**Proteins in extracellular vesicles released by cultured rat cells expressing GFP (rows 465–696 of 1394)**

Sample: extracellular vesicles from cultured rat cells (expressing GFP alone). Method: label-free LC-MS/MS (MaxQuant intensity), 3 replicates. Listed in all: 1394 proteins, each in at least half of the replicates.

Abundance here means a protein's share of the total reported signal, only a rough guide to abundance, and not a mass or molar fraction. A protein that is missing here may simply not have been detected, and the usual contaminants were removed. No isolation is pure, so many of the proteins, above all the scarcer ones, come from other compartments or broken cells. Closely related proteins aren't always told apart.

465. Tbca, Tubulin-specific chaperone A; 230 ppm, detected in 2 of 3, known location: cytoplasm and cytoskeleton
466. Tenm2, Teneurin-2; 230 ppm, known location: cell membrane and presynaptic cell membrane
467. Txnrd1, Thioredoxin reductase 1, cytoplasmic; 230 ppm, known location: cytoplasm
468. Arcn1, Coatomer subunit delta; 230 ppm, known location: cytoplasm and Golgi
469. Tpm3, Tropomyosin alpha-3 chain; 230 ppm, known location: cytoplasm and cytoskeleton
470. Npm1, Nucleophosmin; 230 ppm, known location: nucleus and nucleolus
471. Pcyox1, Prenylcysteine oxidase 1; 230 ppm, known location: lysosome
472. Lgi1, Leucine-rich glioma-inactivated protein 1; 220 ppm, known location: secreted and synapse
473. Ube2v2, Ubiquitin-conjugating enzyme E2 variant 2; 220 ppm
474. Fkbp4, Peptidyl-prolyl cis-trans isomerase FKBP4; 220 ppm, known location: cytoplasm and cytosol
475. Itm2b, Integral membrane protein 2B; 220 ppm, known location: Golgi and cell membrane
476. Syncrip, Heterogeneous nuclear ribonucleoprotein Q; 220 ppm, detected in 2 of 3, known location: nucleus and nucleoplasm
477. F13a1, Coagulation factor XIII A chain; 220 ppm, known location: cytoplasm and secreted
478. Hnrnpa3, Heterogeneous nuclear ribonucleoprotein A3; 220 ppm, known location: nucleus
479. Rad23b, UV excision repair protein RAD23 homolog B; 220 ppm, known location: nucleus and cytoplasm
480. Prpsap2, Phosphoribosyl pyrophosphate synthase-associated protein 2; 220 ppm
481. Tmem132a, Transmembrane protein 132A; 220 ppm, known location: Golgi and endoplasmic reticulum
482. Nme2, Nucleoside diphosphate kinase B; 220 ppm, known location: cytoplasm and cell projection
483. Slc1a3, Excitatory amino acid transporter 1; 220 ppm, detected in 2 of 3, known location: cell membrane
484. Raf1, RAF proto-oncogene serine/threonine-protein kinase; 220 ppm, detected in 2 of 3, known location: cytoplasm and cell membrane
485. Gpi, Glucose-6-phosphate isomerase; 210 ppm, known location: cytoplasm and secreted
486. Rab35, Ras-related protein Rab-35; 210 ppm, known location: cell membrane and membrane
487. Ykt6, Synaptobrevin homolog YKT6; 210 ppm, known location: cytoplasm and cytosol
488. Slc6a11, Sodium- and chloride-dependent GABA transporter 3; 210 ppm, known location: cell membrane
489. Ddx1, ATP-dependent RNA helicase DDX1; 210 ppm, known location: nucleus and cytoplasm
490. Nsfl1c, NSFL1 cofactor p47; 210 ppm, known location: nucleus and Golgi
491. Anxa5, Annexin A5; 210 ppm
492. Cps1, Carbamoyl-phosphate synthase [ammonia], mitochondrial; 210 ppm, known location: mitochondrion and nucleus
493. Rpl8, Large ribosomal subunit protein uL2; 210 ppm, known location: cytoplasm
494. Cotl1, Coactosin-like protein; 210 ppm, known location: cytoplasm and cytoskeleton
495. Ncan, Neurocan core protein; 210 ppm, known location: secreted
496. Copg1, Coatomer subunit gamma-1; 200 ppm, known location: cytoplasm and cytosol
497. Capza1, F-actin-capping protein subunit alpha-1; 200 ppm, known location: cytoplasm and cytoskeleton
498. Gmps, GMP synthase [glutamine-hydrolyzing]; 200 ppm, detected in 2 of 3, known location: cytoplasm and cytosol
499. Copb1, Coatomer subunit beta; 200 ppm, detected in 2 of 3, known location: cytoplasm and Golgi
500. Cask, Peripheral plasma membrane protein CASK; 200 ppm, known location: nucleus and cytoplasm
501. Rpl23, Large ribosomal subunit protein uL14; 200 ppm, detected in 2 of 3, known location: cytoplasm
502. Acaca, Acetyl-CoA carboxylase 1; 200 ppm, known location: cytoplasm and cytosol
503. Ppid, Peptidyl-prolyl cis-trans isomerase D; 200 ppm, known location: cytoplasm and nucleus
504. Wbp2, WW domain-binding protein 2; 200 ppm, known location: cytoplasm and nucleus
505. Mdk, Midkine; 200 ppm, known location: secreted
506. Ndrg3, Protein NDRG3; 200 ppm
507. Ddah1, N(G),N(G)-dimethylarginine dimethylaminohydrolase 1; 200 ppm
508. Cndp2, Cytosolic non-specific dipeptidase; 200 ppm, known location: cytoplasm
509. Nckap1, Nck-associated protein 1; 190 ppm, known location: cell membrane and cell projection
510. Bpnt1, 3'(2'),5'-bisphosphate nucleotidase 1; 190 ppm
511. Ddt, D-dopachrome decarboxylase; 190 ppm, known location: cytoplasm
512. Nlgn3, Neuroligin-3; 190 ppm, known location: cell membrane and synapse
513. Fdps, Farnesyl pyrophosphate synthase; 190 ppm, detected in 2 of 3, known location: cytoplasm
514. Myl6, Myosin light polypeptide 6; 190 ppm
515. Epha5, Ephrin type-A receptor 5; 190 ppm, known location: cell membrane and cell projection
516. Reln, Reelin; 190 ppm, known location: secreted and extracellular space
517. Arf4, ADP-ribosylation factor 4; 190 ppm, known location: Golgi and membrane
518. Gsta5, Glutathione S-transferase alpha-5; 190 ppm, known location: cytoplasm
519. Ola1, Obg-like ATPase 1; 190 ppm, known location: cytoplasm and nucleus
520. Ap2s1, AP-2 complex subunit sigma; 190 ppm, known location: cell membrane and membrane
521. Rps12, Small ribosomal subunit protein eS12; 190 ppm, known location: nucleus and nucleolus
522. Stam2, Signal transducing adapter molecule 2; 190 ppm, known location: cytoplasm and early endosome membrane
523. Hnrnpl, Heterogeneous nuclear ribonucleoprotein L; 190 ppm, known location: nucleus and nucleoplasm
524. Paics, Bifunctional phosphoribosylaminoimidazole carboxylase/phosphoribosylaminoimidazole succinocarboxamide synthetase; 190 ppm
525. Eno2, Gamma-enolase; 180 ppm, known location: cytoplasm and cell membrane
526. Rps26, Small ribosomal subunit protein eS26; 180 ppm, detected in 2 of 3, known location: cytoplasm and cytosol
527. Dpp6, A-type potassium channel modulatory protein DPP6; 180 ppm, known location: cell membrane
528. Hdac1, Histone deacetylase 1; 180 ppm, known location: nucleus
529. Pak3, Serine/threonine-protein kinase PAK 3; 180 ppm, known location: cytoplasm
530. Lpl, Lipoprotein lipase; 180 ppm, detected in 2 of 3, known location: cell membrane and secreted
531. Dynlrb1, Dynein light chain roadblock-type 1; 180 ppm, known location: cytoplasm and cytoskeleton
532. Gsk3b, Glycogen synthase kinase-3 beta; 180 ppm, known location: cytoplasm and nucleus
533. Hal, Histidine ammonia-lyase; 180 ppm
534. Nap1l4, Nucleosome assembly protein 1-like 4; 180 ppm, known location: nucleus and cytoplasm
535. Ddost, Dolichyl-diphosphooligosaccharide--protein glycosyltransferase 48 kDa subunit; 180 ppm, known location: endoplasmic reticulum
536. Khdrbs1, KH domain-containing, RNA-binding, signal transduction-associated protein 1; 170 ppm, detected in 2 of 3, known location: nucleus and cytoplasm
537. Rps25, Small ribosomal subunit protein eS25; 170 ppm, known location: cytoplasm
538. Rpl24, Large ribosomal subunit protein eL24; 170 ppm, known location: cytoplasm
539. Ube2d3/Ube2d2, Ubiquitin-conjugating enzyme E2 D3; 170 ppm, known location: cell membrane and endosome membrane
540. Mvd, Diphosphomevalonate decarboxylase; 170 ppm, known location: cytoplasm
541. Tpt1, Translationally-controlled tumor protein; 170 ppm, detected in 2 of 3, known location: cytoplasm
542. Tril, TLR4 interactor with leucine rich repeats; 170 ppm, known location: membrane
543. Fbl, rRNA 2'-O-methyltransferase fibrillarin; 170 ppm, detected in 2 of 3, known location: nucleus and nucleolus
544. Mapk1, Mitogen-activated protein kinase 1; 170 ppm, known location: cytoplasm and cytoskeleton
545. Fyn, Tyrosine-protein kinase Fyn; 170 ppm, known location: cytoplasm and nucleus
546. Arpc5, Actin-related protein 2/3 complex subunit 5; 170 ppm, known location: cytoplasm and cytoskeleton
547. Rps10, Small ribosomal subunit protein eS10; 170 ppm, detected in 2 of 3, known location: cytoplasm and nucleus
548. Ppp3cb, Serine/threonine-protein phosphatase 2B catalytic subunit beta isoform; 170 ppm, known location: cytoplasm
549. Rplp1, Large ribosomal subunit protein P1; 170 ppm, detected in 2 of 3
550. Plxna3, Plexin-A3; 170 ppm, known location: cell membrane
551. Crym, Ketimine reductase mu-crystallin; 170 ppm, known location: cytoplasm
552. Xpnpep1, Xaa-Pro aminopeptidase 1; 170 ppm, known location: cytoplasm
553. Vps29, Vacuolar protein sorting-associated protein 29; 170 ppm, detected in 2 of 3, known location: cytoplasm and membrane
554. Rpl18a, Large ribosomal subunit protein eL20; 170 ppm, known location: cytoplasm
555. Rps24, Small ribosomal subunit protein eS24; 170 ppm, detected in 2 of 3, known location: cytoplasm and nucleus
556. Ddb1, DNA damage-binding protein 1; 170 ppm, known location: cytoplasm and nucleus
557. Phb1, Prohibitin 1; 170 ppm, known location: mitochondrion and nucleus
558. Impdh1, Inosine-5'-monophosphate dehydrogenase 1; 170 ppm, known location: cytoplasm and nucleus
559. Septin9, Septin-9; 160 ppm, detected in 2 of 3, known location: cytoplasm and cytoskeleton
560. Serpinh1, Serpin H1; 160 ppm, known location: endoplasmic reticulum
561. Clic4, Chloride intracellular channel protein 4; 160 ppm, known location: cytoplasm and cytoskeleton
562. Pnp, Purine nucleoside phosphorylase; 160 ppm, detected in 2 of 3, known location: cytoplasm
563. Pacsin2, Protein kinase C and casein kinase substrate in neurons 2 protein; 160 ppm, known location: cytoplasm and cytoskeleton
564. Qars1, Glutamine--tRNA ligase; 160 ppm, known location: cytoplasm and cytosol
565. Snrpb/Snrpn, Small nuclear ribonucleoprotein-associated protein B; 160 ppm, known location: cytoplasm and cytosol
566. Arg1, Arginase-1; 160 ppm, known location: cytoplasm and cytoplasmic granule
567. Lrrc4b, Leucine-rich repeat-containing protein 4B; 160 ppm, known location: membrane and presynaptic cell membrane
568. Opcml, Opioid-binding protein/cell adhesion molecule; 160 ppm, detected in 2 of 3, known location: cell membrane
569. Hnrnpa2b1, Heterogeneous nuclear ribonucleoproteins A2/B1; 160 ppm, known location: nucleus and cytoplasm
570. Ctbp1, C-terminal-binding protein 1; 160 ppm, known location: cytoplasm and nucleus
571. Elob, Elongin-B; 160 ppm, known location: nucleus
572. Gmfb, Glia maturation factor beta; 160 ppm
573. Pdgfra, Platelet-derived growth factor receptor alpha; 160 ppm, detected in 2 of 3, known location: cell membrane and cell projection
574. Myo5a, Unconventional myosin-Va; 160 ppm
575. Tmed7, Transmembrane emp24 domain-containing protein 7; 160 ppm, known location: endoplasmic reticulum and Golgi
576. Ncl, Nucleolin; 160 ppm, known location: nucleus and nucleolus
577. Ephb1, Ephrin type-B receptor 1; 160 ppm, known location: cell membrane and early endosome membrane
578. Parp1, Poly [ADP-ribose] polymerase 1; 150 ppm, known location: chromosome and nucleus
579. Tmed9, Transmembrane emp24 domain-containing protein 9; 150 ppm, known location: endoplasmic reticulum and Golgi
580. Olfm1, Noelin; 150 ppm, known location: secreted and synapse
581. Ilf2, Interleukin enhancer-binding factor 2; 150 ppm, known location: nucleus and nucleolus
582. Camk2b, Calcium/calmodulin-dependent protein kinase type II subunit beta; 150 ppm, detected in 2 of 3, known location: sarcoplasmic reticulum membrane and synapse
583. Gabrb3, Gamma-aminobutyric acid receptor subunit beta-3; 150 ppm, known location: postsynaptic cell membrane and cell membrane
584. Got2, Aspartate aminotransferase, mitochondrial; 150 ppm, known location: mitochondrion and cell membrane
585. Mat2a, S-adenosylmethionine synthase isoform type-2; 150 ppm
586. Rpl28, Large ribosomal subunit protein eL28; 150 ppm, detected in 2 of 3, known location: cytoplasm
587. Kars1, Lysine--tRNA ligase; 150 ppm, known location: cytoplasm and cytosol
588. Caprin1, Caprin-1; 150 ppm, known location: cytoplasm and cytoplasmic ribonucleoprotein granule
589. Rpl17, Large ribosomal subunit protein uL22; 150 ppm, known location: cytoplasm
590. Rpn1, Dolichyl-diphosphooligosaccharide--protein glycosyltransferase subunit 1; 150 ppm, known location: endoplasmic reticulum
591. Nudc, Nuclear migration protein nudC; 150 ppm, known location: cytoplasm and cytoskeleton
592. Cltb, Clathrin light chain B; 150 ppm, known location: cytoplasmic vesicle membrane and membrane
593. Rps5, Small ribosomal subunit protein uS7; 150 ppm, detected in 2 of 3, known location: cytoplasm and nucleus
594. Ndrg4, Protein NDRG4; 150 ppm, known location: cytoplasm and cytosol
595. Napb, Beta-soluble NSF attachment protein; 150 ppm, detected in 2 of 3, known location: membrane
596. Tjp1, Tight junction protein ZO-1; 150 ppm, known location: cell membrane and cell junction
597. Rgn, Regucalcin; 150 ppm, known location: cytoplasm
598. Atxn10, Ataxin-10; 150 ppm, known location: cytoplasm and perinuclear region
599. Kif2a, Kinesin-like protein KIF2A; 150 ppm, known location: cytoplasm and cytoskeleton
600. Vdac2, Non-selective voltage-gated ion channel VDAC2; 140 ppm, known location: mitochondrion and membrane
601. Elp1, Elongator complex protein 1; 140 ppm, known location: cytoplasm and nucleus
602. Tollip, Toll-interacting protein; 140 ppm, known location: cytoplasm and endosome
603. Hsd17b10, 3-hydroxyacyl-CoA dehydrogenase type-2; 140 ppm, known location: mitochondrion
604. Rpl13a, Large ribosomal subunit protein uL13; 140 ppm, detected in 2 of 3, known location: cytoplasm
605. Map1lc3a, Microtubule-associated protein 1 light chain 3 alpha; 140 ppm, detected in 2 of 3, known location: endomembrane system and cytoplasmic vesicle
606. Eif4e, Eukaryotic translation initiation factor 4E; 140 ppm, known location: cytoplasm and p-body
607. Hnrnpdl, Heterogeneous nuclear ribonucleoprotein D-like; 140 ppm, known location: nucleus and cytoplasm
608. Rab18, Ras-related protein Rab-18; 140 ppm, known location: endoplasmic reticulum and Golgi
609. Phb2, Prohibitin-2; 140 ppm, known location: mitochondrion and cytoplasm
610. Dnajb11, DnaJ homolog subfamily B member 11; 140 ppm, known location: endoplasmic reticulum
611. Pfkm, ATP-dependent 6-phosphofructokinase, muscle type; 140 ppm, known location: cytoplasm
612. Slc22a17, Solute carrier family 22 member 17; 140 ppm, detected in 2 of 3, known location: cell membrane and vacuole
613. Myo1b, Unconventional myosin-Ib; 140 ppm
614. Gabra3, Gamma-aminobutyric acid receptor subunit alpha-3; 140 ppm, known location: postsynaptic cell membrane and cell membrane
615. Elavl1, ELAV-like protein 1; 140 ppm, known location: cytoplasm and nucleus
616. Pgd, 6-phosphogluconate dehydrogenase, decarboxylating; 140 ppm, detected in 2 of 3, known location: cytoplasm
617. Csnk2a1, Casein kinase II subunit alpha; 140 ppm, known location: nucleus
618. Itgb1, Integrin beta-1; 140 ppm, detected in 2 of 3, known location: cell membrane and cell projection
619. Vcl, Vinculin; 140 ppm, known location: cell membrane and cell junction
620. Rab1b, Ras-related protein Rab-1B; 140 ppm, detected in 2 of 3, known location: cytoplasm and membrane
621. Tnr, Tenascin-R; 130 ppm, detected in 2 of 3, known location: secreted and extracellular space
622. Gria2, Glutamate receptor 2; 130 ppm, known location: cell membrane and postsynaptic cell membrane
623. H1-5, Histone H1.5; 130 ppm, known location: nucleus and chromosome
624. Ssb, Lupus La protein homolog; 130 ppm, detected in 2 of 3, known location: nucleus
625. Qki, KH domain-containing RNA-binding protein QKI; 130 ppm, detected in 2 of 3, known location: nucleus and cytoplasm
626. Sirt2, NAD-dependent protein deacetylase sirtuin-2; 130 ppm, known location: nucleus and cytoplasm
627. Dpp7, Dipeptidyl peptidase 2; 130 ppm, known location: lysosome and cytoplasmic vesicle
628. Uqcrc2, Cytochrome b-c1 complex subunit 2, mitochondrial; 130 ppm, known location: mitochondrion
629. Slc7a5, Large neutral amino acids transporter small subunit 1; 130 ppm, known location: apical cell membrane and cell membrane
630. Atp2a2, Sarcoplasmic/endoplasmic reticulum calcium ATPase 2; 130 ppm, detected in 2 of 3, known location: endoplasmic reticulum and sarcoplasmic reticulum membrane
631. Srsf6, Serine/arginine-rich splicing factor 6; 130 ppm, detected in 2 of 3, known location: nucleus
632. Erlin2, Erlin-2; 130 ppm, known location: endoplasmic reticulum
633. Atp1a2, Sodium/potassium-transporting ATPase subunit alpha-2; 130 ppm, detected in 2 of 3, known location: membrane and cell membrane
634. Adk, Adenosine kinase; 130 ppm, detected in 2 of 3, known location: nucleus
635. Rhob, Rho-related GTP-binding protein RhoB; 130 ppm, known location: late endosome membrane and cell membrane
636. Crk, Adapter molecule crk; 130 ppm, known location: cytoplasm and cell membrane
637. Dlg4, Disks large homolog 4; 130 ppm, detected in 2 of 3, known location: cell membrane and postsynaptic density
638. Ddx46, Probable ATP-dependent RNA helicase DDX46; 130 ppm, known location: nucleus and cajal body
639. Hnrnpf, Heterogeneous nuclear ribonucleoprotein F; 130 ppm, detected in 2 of 3, known location: nucleus and nucleoplasm
640. Arl3, ADP-ribosylation factor-like protein 3; 130 ppm, detected in 2 of 3, known location: Golgi and cytoplasm
641. Asrgl1, Isoaspartyl peptidase/L-asparaginase; 130 ppm, known location: cytoplasm
642. Calu, Calumenin; 130 ppm, known location: endoplasmic reticulum and Golgi
643. Cadm2, Cell adhesion molecule 2; 130 ppm, known location: cell membrane and synapse
644. Prkar2a, cAMP-dependent protein kinase type II-alpha regulatory subunit; 130 ppm, detected in 2 of 3, known location: cytoplasm and cell membrane
645. Glod4, Glyoxalase domain-containing protein 4; 130 ppm, known location: mitochondrion
646. Gstm7, Glutathione S-transferase Mu 7; 130 ppm, detected in 2 of 3, known location: cytoplasm
647. Prdx5, Peroxiredoxin-5, mitochondrial; 130 ppm, known location: mitochondrion and cytoplasm
648. Sh3gl1, Endophilin-A2; 130 ppm, known location: cytoplasm and early endosome membrane
649. Fxr1, RNA-binding protein FXR1; 130 ppm, known location: cytoplasm and cytoplasmic ribonucleoprotein granule
650. Rheb, GTP-binding protein Rheb; 130 ppm, detected in 2 of 3, known location: endomembrane system and lysosome
651. Uggt1, UDP-glucose:glycoprotein glucosyltransferase 1; 130 ppm, detected in 2 of 3, known location: endoplasmic reticulum
652. Nop58, Nucleolar protein 58; 130 ppm, detected in 2 of 3, known location: nucleus and nucleolus
653. Oga, Protein O-GlcNAcase; 130 ppm, detected in 2 of 3, known location: nucleus and cytoplasm
654. Asl, Argininosuccinate lyase; 130 ppm
655. Rab21, Ras-related protein Rab-21; 130 ppm, known location: endoplasmic reticulum and Golgi
656. Vangl2, Vang-like protein 2; 120 ppm, known location: cell membrane
657. Abi1, Abl interactor 1; 120 ppm, known location: cytoplasm and nucleus
658. Ntn1, Netrin-1; 120 ppm, detected in 2 of 3, known location: secreted and cytoplasm
659. Glo1, Lactoylglutathione lyase; 120 ppm
660. Nrcam, Neuronal cell adhesion molecule; 120 ppm, known location: cell membrane and cell projection
661. Vcam1, Vascular cell adhesion protein 1; 120 ppm, known location: cell membrane and secreted
662. Cops8, COP9 signalosome complex subunit 8; 120 ppm, known location: cytoplasm and nucleus
663. Vdac3, Non-selective voltage-gated ion channel VDAC3; 120 ppm, known location: mitochondrion and membrane
664. Septin3, Neuronal-specific septin-3; 120 ppm, detected in 2 of 3, known location: cytoplasm and cytoskeleton
665. Mta1, Metastasis-associated protein MTA1; 120 ppm, detected in 2 of 3, known location: nucleus and cytoplasm
666. Pdxp, Chronophin; 120 ppm, known location: cytoplasm and cytosol
667. Syp, Synaptophysin; 120 ppm, known location: cytoplasmic vesicle and secretory vesicle
668. Mapre2, Microtubule-associated protein RP/EB family member 2; 120 ppm, detected in 2 of 3, known location: cytoplasm and cytoskeleton
669. Dpys, Dihydropyrimidinase; 120 ppm
670. Eif3h, Eukaryotic translation initiation factor 3 subunit H; 120 ppm, known location: cytoplasm
671. Top1, DNA topoisomerase 1; 120 ppm, known location: nucleus and nucleolus
672. Capns1, Calpain small subunit 1; 120 ppm, known location: cytoplasm and cell membrane
673. Vps36, Vacuolar protein-sorting-associated protein 36; 120 ppm, known location: cytoplasm and endosome
674. Bsg, Basigin; 120 ppm, known location: cell membrane and photoreceptor inner segment
675. Hspa9, Stress-70 protein, mitochondrial; 120 ppm, known location: mitochondrion and nucleus
676. Hdgfl3, Hepatoma-derived growth factor-related protein 3; 120 ppm, known location: nucleus
677. Nsg2, Neuronal vesicle trafficking-associated protein 2; 120 ppm, known location: membrane and Golgi
678. Rras, Ras-related protein R-Ras; 120 ppm, known location: cell membrane
679. Cadm4, Cell adhesion molecule 4; 120 ppm, known location: membrane
680. Dnm1, Dynamin-1; 110 ppm, known location: cytoplasmic vesicle and clathrin-coated vesicle
681. Dctn4, Dynactin subunit 4; 110 ppm, known location: cytoplasm and cytoskeleton
682. Nmt1, Glycylpeptide N-tetradecanoyltransferase 1; 110 ppm, known location: cytoplasm and cytosol
683. Cpne9, Copine-9; 110 ppm
684. Nrxn1, Neurexin-1; 110 ppm, known location: presynaptic cell membrane
685. Serpine2, Glia-derived nexin; 110 ppm, known location: secreted and extracellular space
686. Snu13, NHP2-like protein 1; 110 ppm, known location: nucleus and nucleolus
687. Ap3m1, AP-3 complex subunit mu-1; 110 ppm, known location: Golgi and cytoplasmic vesicle membrane
688. Rpl26, Large ribosomal subunit protein uL24; 110 ppm, known location: cytoplasm
689. Lsamp, Limbic system-associated membrane protein; 110 ppm, known location: cell membrane
690. Dbn1, Drebrin; 110 ppm, known location: cytoplasm and cell projection
691. Csnk2b, Casein kinase II subunit beta; 110 ppm, known location: nucleus
692. Llgl1, Lethal(2) giant larvae protein homolog 1; 110 ppm, detected in 2 of 3, known location: early endosome membrane and Golgi
693. Ppp1cb, Serine/threonine-protein phosphatase PP1-beta catalytic subunit; 110 ppm, known location: cytoplasm and nucleus
694. Blmh, Bleomycin hydrolase; 110 ppm, known location: cytoplasm and cytoplasmic granule
695. Add2, Beta-adducin; 110 ppm, known location: cytoplasm and cytoskeleton
696. Esd, S-formylglutathione hydrolase; 110 ppm, detected in 2 of 3, known location: cytoplasm and cytoplasmic vesicle